Lipid species in human leukemia cell lines (other leukemia subtypes)

This grouping covers leukemia cell lines in the Cancer Cell Line Encyclopedia that fall outside the main leukemia categories, cultured without treatment. Cell lipids were extracted in isopropanol and measured by targeted positive-mode LC-MS.

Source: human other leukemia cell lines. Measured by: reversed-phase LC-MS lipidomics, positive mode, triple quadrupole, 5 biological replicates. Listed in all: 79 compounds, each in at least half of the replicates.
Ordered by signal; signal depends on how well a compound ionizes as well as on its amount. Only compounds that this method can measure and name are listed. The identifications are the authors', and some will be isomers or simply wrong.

Rank	Metabolite	Detected in
1	PC 34:1	5/5
2	PC 36:2	5/5
3	PC 32:1	5/5
4	SM 34:1;O2	5/5
5	PC 36:1	5/5
6	PC 34:2	5/5
7	SM 40:1;O2	5/5
8	PC 38:4	5/5
9	PC 36:4	5/5
10	PC 32:0	5/5
11	PC 36:3	5/5
12	PC 38:5	5/5
13	TG 52:2	5/5
14	SM with a 24:1 acyl chain	5/5
15	SM with a 22:1 acyl chain	5/5
16	PC 38:6	5/5
17	TG 52:1	5/5
18	TG 50:1	5/5
19	TG 56:5	5/5
20	PC 38:2	5/5
21	TG 54:2	5/5
22	TG 58:7	5/5
23	TG 56:6	5/5
24	TG 56:7	5/5
25	TG 54:3	5/5
26	SM 34:2;O2	5/5
27	TG 54:5	5/5
28	TG 52:3	5/5
29	TG 54:4	5/5
30	TG 50:2	5/5
31	TG 54:6	5/5
32	TG 58:6	5/5
33	TG 56:8	5/5
34	TG 56:4	5/5
35	TG 58:8	5/5
36	TG 56:3	5/5
37	TG 54:1	5/5
38	TG 48:1	5/5
39	TG 54:7	5/5
40	LPC 20:3	4/5
41	TG 52:4	5/5
42	PC 32:2	5/5
43	SM with a 24:0 acyl chain	3/5
44	TG 50:0	4/5
45	SM with a 14:0 acyl chain	5/5
46	PC 40:6	5/5
47	LPC 18:0	5/5
48	TG 56:2	5/5
49	TG 48:0	5/5
50	TG 48:2	5/5
51	TG 50:3	5/5
52	LPC 16:0	5/5
53	SM with a 18:1 acyl chain	5/5
54	TG 46:1	4/5
55	SM with a 18:0 acyl chain	5/5
56	PC 34:3	5/5
57	PC 34:4	5/5
58	TG 46:0	4/5
59	DG 34:2	5/5
60	TG 52:5	4/5
61	LPE 22:6	5/5
62	CE 18:1	5/5
63	DG 36:1	5/5
64	DG 34:1	5/5
65	LPC 20:4	4/5
66	LPC 18:1	5/5
67	LPE 18:0	4/5
68	TG 46:2	3/5
69	SM with a 18:2 acyl chain	4/5
70	CE 22:6	5/5
71	DG 36:2	5/5
72	LPE 18:1	4/5
73	TG 48:3	5/5
74	LPE 16:0	5/5
75	LPC 16:1	4/5
76	CE 16:1	5/5
77	LPE 20:4	3/5
78	CE 16:0	5/5
79	CE 18:0	3/5

A few phosphatidylcholines and sphingomyelins are interspersed among them, and the triacylglycerols include polyunsaturated species such as TG 56:7 and TG 58:7.